Heterogeneous nuclear ribonucleoprotein A3 (Gm6793) in Mus musculus

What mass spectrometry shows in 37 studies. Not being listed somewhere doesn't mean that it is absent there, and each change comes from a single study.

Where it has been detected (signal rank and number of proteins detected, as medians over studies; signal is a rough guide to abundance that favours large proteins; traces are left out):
- glomerular endothelial cells	rank 71 of 4000 (1 study)
- hematopoietic stem cells	rank 39 of 1200 (1 study)
- dorsal root ganglion macrophages	rank 50 of 1900 (1 study)
- podocytes	rank 85 of 3500 (1 study)
- mesangial cells	rank 90 of 3500 (1 study)
- PMJ2-R cells	rank 34 of 370 (1 study)
- cortico-hippocampal neurons	rank 120 of 4000 (1 study)
- Ba/F3 cells	rank 120 of 2900 (1 study)
- seminal vesicle	rank 110 of 560 (1 study)
- cornea	rank 150 of 880 (1 study)
- cornea (Mus musculus with Homo sapiens)	rank 150 of 830 (1 study)
- MC3T3 cells	rank 110 of 480 (1 study)
- bone marrow monocytes	rank 350 of 4100 (1 study)
- bone marrow myeloid cells	rank 94 of 300 (1 study)
- mIMCD-3 cells	rank 410 of 4700 (1 study)
- reprogrammed hepatocytes	rank 420 of 3800 (1 study)
- osteoclasts	rank 400 of 3400 (1 study)
- olfactory bulb	rank 420 of 3600 (1 study)
- dendritic cells	rank 170 of 560 (1 study)
- aortic arch	rank 300 of 1700 (1 study)
- embryonic heart ventricle	rank 170 of 500 (1 study)
- kidney medullary cells	rank 520 of 4200 (1 study)
- T cells	rank 620 of 5100 (2 studies, 510 to 730)
- sperm	rank 620 of 4200 (1 study)
- back skin	rank 620 of 3600 (1 study)
- tendon	rank 570 of 2300 (1 study)
- neocortex	rank 890 of 5100 (1 study)
- pulmonary artery smooth muscle cells	rank 730 of 2200 (1 study)
- jejunum	rank 600 of 1200 (1 study)
- motor cortex	rank 920 of 2100 (1 study)
- forepaw	rank 1500 of 3500 (1 study)
- lymph node T cells	rank 2100 of 7000 (1 study)
- alveolar type 2 cells	rank 1700 of 3700 (1 study)
- B cells	rank 2100 of 3400 (1 study)

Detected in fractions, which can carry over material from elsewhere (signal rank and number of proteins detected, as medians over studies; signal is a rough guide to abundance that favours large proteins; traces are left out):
- liver, nucleus	rank 53 of 2800 (1 study)
- brain, nucleus	rank 98 of 3100 (1 study)
- liver, pericentric heterochromatin	rank 190 of 2100 (1 study)
- RAW264.7 cells, culture medium	rank 120 of 680 (1 study)
- primary hepatocytes, insoluble fraction	rank 260 of 2200 (1 study)
- brain, pericentric heterochromatin	rank 400 of 2800 (1 study)
- cortical neuron soma, soma	rank 1100 of 5800 (1 study)

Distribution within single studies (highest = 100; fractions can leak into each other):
- liver nucleus 100, brain nucleus 58, liver pericentric heterochromatin 34, brain pericentric heterochromatin 10

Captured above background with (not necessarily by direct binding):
- GST-Zfp697 pull-down vs GST alone, in GST pull-downs from nuclear extracts of livers of adult male C57BL/6N mice: 2× (n=3)
- let-7c pull-down vs negative control RNA pull-down, in RNA pull-downs from mouse Neuro-2a cells: quantified only in let-7c (n=3)
- let-7c pull-down vs beads alone, in RNA pull-downs from mouse Neuro-2a cells: quantified only in let-7c (n=3)
- RNA:ISD hybrid vs single-stranded ISD DNA, in nucleic acid affinity pull-downs from lysates of mouse RAW 264.7 macrophages: 3.1× (n=4)
- 5' cap1 ssRNA vs 5' hydroxyl ssRNA, in nucleic acid affinity pull-downs from lysates of mouse RAW 264.7 macrophages: 8.1× (n=4)
- 5' cap0 dsRNA vs 5' hydroxyl dsRNA, in nucleic acid affinity pull-downs from lysates of mouse RAW 264.7 macrophages: 2.5× (n=4)